## 4-Methylvaleric acid

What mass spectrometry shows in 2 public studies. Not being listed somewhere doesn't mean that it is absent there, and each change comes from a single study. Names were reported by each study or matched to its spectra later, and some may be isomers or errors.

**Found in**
cecal contents (Mus musculus): 1 study
cecal contents (Mus musculus with Bacteroides thetaiotaomicron with Collinsella aerofaciens with Eubacterium rectale with Parabacteroides distasonis with Edwardsiella tarda): 1 study
cecal contents (Mus musculus with Bacteroides thetaiotaomicron with Collinsella aerofaciens with Eubacterium rectale with Parabacteroides distasonis with Edwardsiella tarda with Clostridium sporogenes): 1 study
cecal contents (Mus musculus with Bacteroides thetaiotaomicron): 1 study
cecal contents (Mus musculus with Clostridium sporogenes): 1 study
cecal contents (Mus musculus with Anaerostipes sp.): 1 study
cecal contents (Mus musculus with Citrobacter portucalensis): 1 study
feces (Mus musculus with Bacteroides thetaiotaomicron with Collinsella aerofaciens with Eubacterium rectale with Parabacteroides distasonis with Edwardsiella tarda): 1 study
feces (Mus musculus with Bacteroides thetaiotaomicron with Collinsella aerofaciens with Eubacterium rectale with Parabacteroides distasonis with Edwardsiella tarda with Clostridium sporogenes): 1 study
feces (Mus musculus with Clostridium sporogenes): 1 study
feces (Mus musculus with Anaerostipes sp.): 1 study
feces (Mus musculus with Citrobacter portucalensis): 1 study
blood serum (Mus musculus with Citrobacter portucalensis): 1 study
feces (Mus musculus): 1 study

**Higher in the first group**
Clostridium sporogenes mono-colonization vs germ-free [cecal contents of adult male Swiss Webster mice]: 13x (n=4)
Clostridium sporogenes mono-colonization vs germ-free [feces of adult male Swiss Webster mice]: 6.9x (n=4)

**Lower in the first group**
high-cellulose purified diet with 8% inulin vs low-fiber purified diet, both with anti-PD-1 [feces of female C57BL/6J mice bearing subcutaneous tumors]: 1.8x (n=6)